**Septin (septin6.S), Xenopus laevis**

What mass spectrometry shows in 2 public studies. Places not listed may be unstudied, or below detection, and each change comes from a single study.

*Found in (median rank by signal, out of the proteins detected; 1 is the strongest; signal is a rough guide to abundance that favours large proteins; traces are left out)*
- oocytes  #2100 of 5100 (1 study)

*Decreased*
- dexamethasone (48 h) vs not induced, in Xenopus laevis A6-MCI kidney epithelial cells (inducible Multicilin): 1.9× (n=3)
- dexamethasone (72 h) vs not induced, in Xenopus laevis A6-MCI kidney epithelial cells (inducible Multicilin): 2× (n=3)